== Bos taurus Ig-like domain-containing protein (A0A3Q1M3L6) ==

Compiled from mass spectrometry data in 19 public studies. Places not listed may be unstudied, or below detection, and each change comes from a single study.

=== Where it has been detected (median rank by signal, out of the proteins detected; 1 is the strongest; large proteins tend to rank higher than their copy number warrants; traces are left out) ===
- cottage cheese (microbial community with Bos taurus)  #7 of 700 (1 study)
- yogurt (microbial community with Bos taurus)  #7 of 580 (1 study)
- foodcrust  #6 of 230 (1 study)
- blood plasma  #9 of 220 (2 studies, 3 to 15)
- sour cream (microbial community with Bos taurus)  #13 of 400 (1 study)
- milk (Bos mutus with Bos taurus)  #18 of 410 (1 study)
- milk  #18 of 290 (2 studies, 10 to 25)
- arcuate nucleus  #180 of 4300 (1 study)
- cerebral cortex  #150 of 1200 (1 study)
- kidney  #350 of 5200 (1 study)
- blastocyst  #270 of 2300 (1 study)
- rumen epithelium  #320 of 3000 (1 study)
- skeletal muscle  #120 of 220 (1 study)
- myoblasts  #2100 of 4800 (1 study)

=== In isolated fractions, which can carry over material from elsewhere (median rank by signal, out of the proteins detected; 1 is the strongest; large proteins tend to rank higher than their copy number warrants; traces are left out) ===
- infant formula, extracellular vesicles  #5 of 480 (1 study)
- ovarian medulla, decellularized extracellular matrix  #78 of 2200 (1 study)
- bone, guanidine HCl extract  #49 of 620 (1 study)
- endometrium, decellularized extracellular matrix  #92 of 1900 (1 study)
- bone, hydroxylamine extract  #46 of 410 (1 study)
- ovarian cortex, decellularized extracellular matrix  #120 of 1900 (1 study)
- milk, extracellular vesicles  #64 of 500 (1 study)
- oviduct, decellularized extracellular matrix  #160 of 2500 (1 study)
- blood serum, filter-retained particles  #100 of 1100 (1 study)
- bone, hydroxylamine extract of residue  #60 of 290 (1 study)
- rod outer segments, membranes  #710 of 2900 (1 study)

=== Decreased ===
- pregnancy month 1-2 vs estrous cycle day 8-12, in corpus luteum of German Fleckvieh dairy cows: 3.8× (n=8)
- conventional differentiation medium vs undifferentiated myoblasts in myoblast medium, in primary bovine myoblast lines derived from skeletal muscle and expanded in culture: 2× (n=2)

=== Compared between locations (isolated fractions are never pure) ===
- ovarian cortex vs ovarian medulla, in Bos taurus decellularized extracellular matrix: 1.8× lower (n=10)